== Cadherin-1 (Cdh1), Mus musculus [P09803] ==

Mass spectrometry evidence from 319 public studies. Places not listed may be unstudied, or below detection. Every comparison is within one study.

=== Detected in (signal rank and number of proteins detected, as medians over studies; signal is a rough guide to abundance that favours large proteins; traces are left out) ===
  colon epithelium (Mus musculus with Citrobacter rodentium) — no. 86 of 6300 (1 study)
  urine — no. 30 of 420 (9 studies, middle half 24 to 49)
  intestinal crypt (Paneth cell-enriched) — no. 76 of 1000 (1 study)
  intestinal villus — no. 90 of 1000 (1 study)
  feces (Mus musculus with microbial community) — no. 37 of 170 (1 study)
  colon epithelial cells — no. 250 of 4700 (5 studies, 140 to 270)
  seminal vesicle fluid — no. 85 of 530 (2 studies, 58 to 110)
  intestine — no. 320 of 6000 (4 studies, 160 to 520)
  KPK cells — no. 260 of 3700 (1 study)
  feces (microbial community with Mus musculus) — no. 100 of 530 (2 studies, 73 to 130)
  distal colon — no. 350 of 6000 (1 study)
  proximal colon — no. 360 of 5900 (1 study)
  intestinal epithelial cells — no. 400 of 7300 (1 study)
  cecal submucosal edema — no. 240 of 2100 (1 study)
  pancreatic cancer cells — no. 450 of 7100 (1 study)
  cecal contents (microbial community with Mus musculus) — no. 250 of 1800 (1 study)
  ovary — no. 450 of 5900 (1 study)
  intestinal organoids — no. 400 of 4600 (3 studies, 220 to 890)
  paw skin — no. 490 of 6900 (2 studies, 380 to 600)
  trachea — no. 200 of 1100 (1 study)
  jejunum — no. 410 of 4500 (4 studies, 280 to 460)
  small intestine — no. 440 of 5200 (3 studies, 240 to 450)
  KP-1 cells — no. 390 of 3600 (1 study)
  small intestine epithelium — no. 440 of 4200 (2 studies, 340 to 540)
  cecum — no. 460 of 4200 (1 study)
  intestinal crypts — no. 430 of 3800 (2 studies, 190 to 680)
  bronchoalveolar lavage fluid — no. 240 of 1100 (3 studies, 180 to 860)
  colonic mucus — no. 290 of 1500 (1 study)
  sublingual gland — no. 470 of 3900 (1 study)
  feces — no. 190 of 560 (2 studies, 34 to 340)
  amniotic fluid — no. 180 of 530 (1 study)
  afferent mesenteric lymph — no. 150 of 330 (1 study)
  gastric epithelial cells — no. 540 of 4400 (1 study)
  ileum — no. 350 of 1600 (3 studies, 150 to 370)
  submandibular gland — no. 550 of 3900 (1 study)
  tear fluid — no. 320 of 1300 (2 studies, 310 to 330)
  seminal vesicle — no. 210 of 560 (1 study)
  LM3 cells — no. 750 of 5800 (1 study)
  nucleus pulposus — no. 660 of 4300 (1 study)
  colon absorptive progenitor cells — no. 420 of 1600 (1 study)
  colon — no. 600 of 3300 (12 studies, middle half 510 to 670)
  colon crypt stem cells — no. 420 of 1600 (1 study)
  ileum (Mus musculus with Schistosoma mansoni) — no. 340 of 1100 (1 study)
  colon (Mus musculus with Citrobacter rodentium) — no. 720 of 4700 (1 study)
  blastocyst — no. 680 of 4200 (5 studies, 350 to 1000)
  large intestine — no. 930 of 7300 (1 study)
  cortical thymic epithelial cells — no. 600 of 2900 (1 study)
  blood serum — no. 330 of 840 (3 studies, 290 to 370)
  efferent mesenteric lymph — no. 210 of 350 (1 study)
  stomach — no. 1000 of 7700 (3 studies, 900 to 1000)
  reprogrammed hepatocytes — no. 710 of 3800 (1 study)
  colon enterocytes — no. 460 of 1500 (1 study)
  pancreatic islets — no. 890 of 5700 (6 studies, 570 to 1800)
  lung — no. 860 of 5000 (21 studies, middle half 590 to 1100)
  colon tuft cells — no. 350 of 830 (1 study)
  sciatic nerve — no. 1000 of 6400 (5 studies, 690 to 1100)
  colon secretory progenitor cells — no. 430 of 1100 (1 study)
  mammary tumor cells — no. 690 of 2800 (2 studies, 350 to 1000)
  saliva — no. 690 of 2700 (1 study)
  neural stem cells — no. 740 of 3100 (1 study)
  blood plasma — no. 380 of 830 (11 studies, middle half 270 to 450)
  CGR8 cells — no. 1100 of 6000 (1 study)
  EpH4 cells — no. 630 of 1800 (1 study)
  hepatocytes — no. 1100 of 5300 (4 studies, 620 to 2400)
  pancreas — no. 1300 of 7000 (3 studies, 760 to 1500)
  back skin — no. 940 of 3600 (1 study)
  iKras PDAC cells — no. 1100 of 5100 (1 study)
  cerebrospinal fluid — no. 720 of 1900 (3 studies, 550 to 760)
  kidney — no. 1200 of 5100 (25 studies, middle half 880 to 1300)
  dorsal root ganglion — no. 1500 of 7900 (3 studies, 1100 to 1700)
  lung tumor-derived cells — no. 720 of 1800 (1 study)
  prostate — no. 950 of 3100 (2 studies, 870 to 1000)
  fetal liver HSPCs — no. 1100 of 3800 (1 study)
  pancreatic cancer organoids — no. 1300 of 5100 (1 study)
  pluripotent stem cells — no. 1500 of 7000 (1 study)
  cornea — no. 580 of 1000 (2 studies, 540 to 610)
  morula — no. 1100 of 3300 (3 studies, 490 to 2200)
  kidney tubules — no. 1500 of 6100 (2 studies)
  intestinal smooth muscle — no. 600 of 960 (1 study)
  skin — no. 1000 of 2600 (4 studies, 670 to 1600)
  embryonic stem cells — no. 1400 of 5000 (25 studies, middle half 1100 to 1900)
  gastruloids — no. 1400 of 5000 (1 study)
  primary hepatocytes — no. 1400 of 4900 (2 studies, 1300 to 1600)
  type II pneumocytes — no. 820 of 1600 (1 study)
  small cell lung cancer cells — no. 1600 of 5700 (1 study)
  abscess interface (Mus musculus with Staphylococcus aureus) — no. 980 of 2200 (1 study)
  mini-oocytes — no. 1700 of 6000 (1 study)
  lacrimal gland — no. 830 of 1500 (1 study)
  glomerulus — no. 1400 of 4100 (2 studies)
  MII oocytes — no. 1600 of 5200 (3 studies, 1600 to 2000)
  lung tumor — no. 1700 of 5500 (1 study)
  kidney cortex — no. 980 of 1800 (1 study)
  1-cell embryo — no. 1200 of 2500 (1 study)
  Paneth cells — no. 1600 of 4600 (1 study)
  sperm — no. 1500 of 4200 (3 studies, 1200 to 1800)
  renal proximal tubule cells — no. 1100 of 2000 (1 study)
  Paneth cells (Mus musculus with Salmonella enterica) — no. 1600 of 4600 (1 study)
  lung adenocarcinoma cells — no. 1800 of 5500 (1 study)
  alveolar type 2 cells — no. 1500 of 3700 (1 study)
  forepaw — no. 1400 of 3500 (1 study)
  blood basophils — no. 1500 of 3700 (1 study)
  embryo — no. 1800 of 5400 (2 studies, 1200 to 2400)
  AML12 cells — no. 1600 of 4100 (3 studies, 660 to 1800)
  pulmonary artery smooth muscle cells — no. 1200 of 2200 (1 study)
  mIMCD-3 cells — no. 1900 of 5100 (2 studies, 1700 to 2100)
  late 1-cell embryo — no. 1900 of 5200 (2 studies, 1600 to 2300)
  muscle — no. 1600 of 3500 (1 study)
  kidney medullary cells — no. 1800 of 4200 (1 study)
  kidney abscess (Mus musculus with Staphylococcus aureus) — no. 1300 of 2100 (1 study)
  full-grown oocytes — no. 1600 of 3200 (2 studies, 1400 to 1900)
  circle of Willis — no. 1800 of 4000 (1 study)
  posterior presomitic mesoderm — no. 2700 of 7400 (1 study)
  2-cell embryo — no. 1500 of 2200 (1 study)
  late 2-cell embryo — no. 2300 of 5200 (2 studies, 2000 to 2600)
  pancreatic epithelial cells — no. 2300 of 5400 (1 study)
  oocytes — no. 2000 of 3700 (3 studies, 2000 to 2400)
  liver — no. 2400 of 5300 (59 studies, middle half 1800 to 3000)
  lens — no. 1900 of 3200 (1 study)
  8-cell embryo — no. 2100 of 3900 (2 studies, 1400 to 2700)
  4-cell embryo — no. 2100 of 3600 (2 studies, 1400 to 2700)
  thymus — no. 3100 of 7900 (2 studies, 2600 to 3500)
  anterior presomitic mesoderm — no. 3000 of 7500 (1 study)
  somites — no. 3100 of 7500 (1 study)
  MIN6 cells — no. 4000 of 8300 (1 study)
  spermatogonia — no. 3900 of 7300 (1 study)
  head — no. 3600 of 5800 (1 study)
  thoracic aorta — no. 4900 of 7900 (1 study)
  mammary xenograft tumor (Homo sapiens with Mus musculus) — no. 5100 of 8100 (1 study)
  embryo head — no. 5000 of 7400 (1 study)
  glomeruli — no. 5800 of 9700 (1 study)
  bone marrow-derived macrophages — no. 5300 of 7800 (1 study)

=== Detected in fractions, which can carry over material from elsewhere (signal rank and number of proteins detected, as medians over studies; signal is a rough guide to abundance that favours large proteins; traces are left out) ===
  prostate organoids, culture medium — no. 1 of 310 (1 study)
  pancreatic cancer cells, cell surface — no. 2 of 590 (1 study)
  keratinocytes, culture medium — no. 4 of 330 (1 study)
  8661 pancreatic cancer cells, culture medium — no. 14 of 2600 (1 study)
  pancreatic cancer cells, culture medium — no. 65 of 2800 (1 study)
  pancreatic cancer cell lines, culture medium — no. 62 of 650 (1 study)
  feces, extracellular proteins (Mus musculus with microbial community) — no. 52 of 370 (1 study)
  intestinal organoids, mitochondria — no. 140 of 2700 (1 study)
  embryonic stem cells, cell surface — no. 100 of 1000 (1 study)
  blood serum, LDL — no. 67 of 400 (1 study)
  blood serum, depleted of abundant proteins — no. 140 of 1700 (2 studies, 100 to 180)
  reprogrammed hepatocytes, culture medium — no. 170 of 1700 (1 study)
  blood serum, VLDL — no. 140 of 960 (1 study)
  kidney, nuclear extract — no. 390 of 7200 (1 study)
  TKE2 cells, extracellular vesicles — no. 160 of 1200 (1 study)
  intestine, integral membranes — no. 220 of 1900 (1 study)
  lung, nuclear extract — no. 480 of 7400 (1 study)
  embryonic stem cells, mitotic chromosomes — no. 390 of 3100 (1 study)
  lung, extracellular vesicles — no. 450 of 2600 (1 study)
  stem cells, chromatin — no. 570 of 4300 (1 study)
  pancreas, soluble fraction — no. 570 of 4000 (1 study)
  kidney, extracted fraction — no. 480 of 2300 (1 study)
  blood plasma, extracellular vesicles — no. 390 of 1500 (1 study)
  lung, integral membranes — no. 500 of 2200 (1 study)
  iKras PDAC cells, RNA-bound proteins (OOPS interface) — no. 510 of 2200 (1 study)
  dental epithelium, nucleus — no. 570 of 2000 (1 study)
  iKras PDAC cells, OOPS organic phase — no. 740 of 2800 (1 study)
  pluripotent stem cells, chromatin — no. 1100 of 5600 (1 study)
  primary hepatocytes, culture medium — no. 770 of 2900 (1 study)
  embryonic stem cells, cytosol — no. 890 of 3300 (1 study)
  epiblast stem cells, chromatin — no. 980 of 4000 (1 study)
  embryonic stem cells, nuclear extract — no. 890 of 3200 (2 studies, 770 to 1000)
  embryonic stem cells, nucleus — no. 1200 of 4200 (1 study)
  liver, nuclear extract — no. 1500 of 6500 (1 study)

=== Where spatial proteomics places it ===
  plasma membrane — liver, E14TG2a cells

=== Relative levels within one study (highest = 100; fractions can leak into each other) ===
  blastocyst 100, morula 13, 1-cell embryo 10, metaphase II oocytes 4
  kidney 100, liver 29, brain 9
  intestinal crypt (Paneth cell-enriched) 100, intestinal villus 69, intestinal smooth muscle 11
  lung 100, kidney 13
  blastocyst 100, MII oocytes 41, morula 37, late 1-cell embryo 34, down to 4-cell embryo 24
  kidney 100, liver 40, brain 17
  small intestine 100, large intestine 60, stomach 56, lung 49, down to liver 7
  paw skin 100, sciatic nerve 61, dorsal root ganglion 24, dorsal spinal cord 2
  fractions of 4T1 cells: small extracellular vesicles 100, motile vesicles 50, 2800 g pellet 45, large extracellular vesicles 32, down to blebbisomes 30

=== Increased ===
  trametinib plus nintedanib (3 days) vs untreated — secreted proteins in concentrated culture supernatant of mouse 9091 pancreatic cancer cells — 6.6-fold (n=3)
  trametinib plus nintedanib (7 days) vs untreated — secreted proteins in concentrated culture supernatant of mouse 9091 pancreatic cancer cells — 6.5-fold (n=3)
  blastocyst vs full-grown oocyte — blastocysts from C57BL/6J female x PWK/PhJ male mice, cultured in vitro from 8-cell embryos vs full-grown oocytes of C57BL/6J female mice — 11-fold (n=2)
  SGC-0946 vs DMSO — mouse CD8 T cells activated and expanded in culture for 8 days — 2.5-fold (n=4)
  ZNG1 mutant vs wild type, both with Beng50 — cultured mouse cells with mutant ZNG1 vs cultured mouse cells with wild-type ZNG1 — 1.9-fold (n=4)
  day 3 vs day 0 of reprogramming, wild-type — mouse embryonic fibroblasts and early iPSC colonies during reprogramming with Yamanaka factors — quantified only in WT day 3 (n=3)
  day 3 vs day 0 of reprogramming, CYLD-deficient — mouse embryonic fibroblasts and early iPSC colonies during reprogramming with Yamanaka factors — quantified only in KO day 3 (n=3)
  24 h of epiblast-like cell induction vs untreated — mouse embryonic stem cells (E14TG2a) differentiated towards epiblast-like cells — 2.2-fold (n=4)
  48 h of epiblast-like cell induction vs untreated — mouse embryonic stem cells (E14TG2a) differentiated towards epiblast-like cells — 2.6-fold (n=4)
  72 h of epiblast-like cell induction vs untreated — mouse embryonic stem cells (E14TG2a) differentiated towards epiblast-like cells — 2.6-fold (n=4)
  epiblast-like stem cells (72 h) vs 2iL ground state — mouse E14Tg2a embryonic stem cells — 1.5-fold (n=3)
  2iL to serum/LIF for 1 day vs 2iL — mouse E14Tg2a embryonic stem cells — 2-fold (n=3)
  2iL to serum/LIF for 3 days vs 2iL — mouse E14Tg2a embryonic stem cells — 1.9-fold (n=3)
  2iL to serum/LIF for 7 days vs 2iL — mouse E14Tg2a embryonic stem cells — 1.5-fold (n=3)
  48 h vs 0 h — mouse embryonic stem cell-derived gastruloids — 1.5-fold (n=3)
  postnatal day 30 vs postnatal day 1, wild type — whole lenses of postnatal day 30 C57BL/6J mice vs whole lenses of postnatal day 1 C57BL/6J mice — 2-fold (n=3)
  DEN-induced tumor vs saline-treated liver — mitochondria isolated from liver of adult C3H/HeJ mice — 7.6-fold (n=8)
  DEN-induced tumor vs nontumor tissue of DEN-treated mice — mitochondria isolated from liver of adult C3H/HeJ mice — 4.1-fold (n=9)
  CCl4 vs olive oil control — liver of male C57BL/6 mice — 1.4-fold (n=3)
  hepatocyte Tsc1 knockout vs wild type — livers of adult female mice after 24 h fasting — 1.7-fold (n=4)
  hepatocyte Tsc1 knockout with RagA GTP vs wild type — livers of adult female mice after 24 h fasting — 2-fold (n=4)
  liver-specific Lonp1 knockout vs wild type — liver of mice — 1.7-fold (n=3)
  cold (5 °C) vs thermoneutral (30 °C), 3 weeks — liver of male C57BL/6J mice — 1.7-fold (n=8)
  hepatocyte-specific Atg7 knockout vs control — cytoplasmic fraction of livers from 3-month-old C57BL/6 mice — 2.7-fold
  hepatocyte Atg7 knockout with p62 S351A vs control — cytoplasmic fraction of livers from 3-month-old C57BL/6 mice — 3.8-fold
  p38a deletion (4-hydroxytamoxifen) vs ethanol vehicle — mouse mammary tumour cells with a conditional p38a (Mapk14) allele, SILAC-labelled cultures — 1.8-fold (n=7)
  4F mini-oocytes (day 21) vs in vivo fully grown oocytes — oocyte-like cells (mini-oocytes) induced in culture from mouse embryonic stem cells vs fully grown oocytes collected from ovaries of mice — 1.6-fold (n=3)
  postnatal day 5 vs day 2 — oocytes isolated from mouse ovaries — 2.6-fold (n=6)

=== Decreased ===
  Stab2 knockout vs wild type — blood plasma of mice — 1.5-fold (n=5)
  Compound 27 Elovl1 inhibitor (7 days) vs vehicle — membrane fraction of bone marrow cells from INR leukemic mice co-cultured with bone marrow endothelial cells — 4.1-fold (n=3)
  LPS (48 h) vs unchallenged, wild type mice — bronchoalveolar lavage fluid of mice — 4.1-fold
  LPS (48 h) vs unchallenged, mannose receptor knockout mice — bronchoalveolar lavage fluid of mice — 4.8-fold
  DSS colitis day 10 vs healthy — decellularized extracellular matrix of colon from mice — 3.1-fold (n=5)
  Beng50 vs untreated, wild-type cells — cultured mouse cells with wild-type ZNG1 — 1.7-fold (n=4)
  Usp30 knockout vs wild type, IL-2 maintained — in vitro activated cytotoxic T lymphocytes from mouse, maintained in IL-2 — quantified only in WT IL-2 (n=4)
  Usp30 knockout vs wild type, both restimulated with anti-CD3 for 4.5 h — in vitro activated cytotoxic T lymphocytes from mouse, maintained in IL-2 — quantified only in WT TCR 4.5 h (n=4)
  CYLD-deficient vs wild-type, day 3 of reprogramming — mouse embryonic fibroblasts and early iPSC colonies during reprogramming with Yamanaka factors — 5.2-fold (n=3)
  CYLD-deficient vs wild-type, day 4 of reprogramming — mouse embryonic fibroblasts and early iPSC colonies during reprogramming with Yamanaka factors — 5.4-fold (n=3)
  120 h vs 0 h — mouse embryonic stem cell-derived gastruloids — 1.8-fold (n=3)
  96 h vs 0 h — mouse embryonic stem cell-derived gastruloids — 1.5-fold (n=3)
  differentiated enterocyte-like state (Wnt inhibition with IWP-2) vs crypt-like state (Wnt stimulation with CHIR99021) — culture medium of mini-gut organoids grown from mouse Lgr5+ intestinal stem cells — 2-fold (n=2)
  NPLC0393 vs no NPLC0393, both with CCl4 — liver of male C57BL/6 mice — 1.4-fold (n=3)
  high-fat diet vs chow diet, both vehicle-treated — liver tissue of adult male C57BL/6N mice on a high-fat diet vs liver tissue of adult male C57BL/6N mice on a chow diet — 3.7-fold (n=3)
  4 weeks vs 1 week of age — liver of C57BL/6J mice — 1.8-fold (n=10)
  high-fat diet vs low-fat diet — liver of mice — 2.1-fold (n=5)
  high-fat diet vs normal chow diet — liver of mice — 3.1-fold (n=8)
  bleomycin vs saline, in Vcan heterozygous mice — lung tissue of mice — 1.6-fold (n=3)
  BB94 vs DMSO — conditioned medium of cultured pancreatic cancer cells derived from KPCP mouse tumors — 1.9-fold (n=3)
  beta-cell Atg7 knockout vs littermate control — islets of Langerhans from young adult mice — 1.3-fold (n=3)
  24 h 2D culture of primary hepatocytes vs whole liver — primary hepatocytes isolated from liver of adult male C57BL/6NTac mice and 2D-cultured vs liver of adult male C57BL/6NTac mice — 6.3-fold (n=8)
  spared nerve injury vs sham surgery, 14 days after — sciatic nerve of 4-week-old male mice — 1.6-fold (n=6)
  IRE1 knockout vs wild type — murine T cells — 1.8-fold (n=3)
  female vs male, in young mice — tear fluid of C57BL/6 mice — 2-fold (n=9)
  proximal tubule megalin deletion vs Cre-negative control, before cardiac arrest and CPR — 24 h urine collections from adult LRP2(fl/fl);apoE-Cre mice — 3.2-fold (n=2)

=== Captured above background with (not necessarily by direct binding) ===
  anti-RNAPII pull-down vs IgG control, DMSO-treated cells — immunoprecipitates from mouse DPY30-mAID embryonic stem cells — 2-fold (n=3)
  BMAL1 pull-down vs IgG control, with benzonase — benzonase-treated chromatin immunoprecipitates from formaldehyde-crosslinked liver of C57BL/6N mice — 4.6-fold (n=4)
  BMAL1 pull-down vs IgG control, ZT4 — chromatin immunoprecipitates from formaldehyde-crosslinked lung of C57BL/6N mice — 2-fold (n=3)

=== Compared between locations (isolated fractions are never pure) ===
  big EVs vs small EVs — Mus musculus 4T1 cells — quantified only in small EVs (n=3)
  MoVes vs small EVs — extracellular vesicles from mouse 4T1 breast cancer cells — 1.7-fold lower (n=3)
  FnBPA5-positive vs FnBPA5-negative regions — Salmonella-infected cecal mucosa of adult C57BL/6 mice, laser-capture microdissected, day 3 after infection — 3.8-fold lower (n=4)
  cTECs vs mTECs — Mus musculus — 1.6-fold higher (n=3)
  dorsal spinal cord vs dorsal root ganglia — Mus musculus — 9.9-fold lower (n=6)
  BFP-positive vs reporter-negative cells — FACS-sorted cells from mouse embryonic stem cell-derived gastruloids — quantified only in BFP-positive (n=3)
  RFP-positive vs reporter-negative cells — FACS-sorted cells from mouse embryonic stem cell-derived gastruloids — quantified only in RFP-positive (n=3)
  crypt region (Paneth cell-enriched) vs smooth muscle — laser-capture microdissected regions of mouse small intestine — 9.2-fold higher (n=3)
  kidney vs brain — Mus musculus — 11-fold higher (n=2)
  kidney vs brain — Mus musculus — 5.8-fold higher (n=2)
  kidney vs liver, ZT4 — Mus musculus nuclear extract — 5.7-fold higher (n=3)
  kidney vs liver, ZT7 — Mus musculus nuclear extract — 3.2-fold higher (n=3)
  liver vs brain — Mus musculus — 3.2-fold higher (n=2)
  liver vs brain — Mus musculus — 2.3-fold higher (n=2)
  lung vs kidney — Mus musculus — 6.3-fold higher (n=3)
  lung vs liver, ZT7 — Mus musculus nuclear extract — 3.2-fold higher (n=3)
  lung vs liver, ZT10 — Mus musculus nuclear extract — 8.3-fold higher (n=3)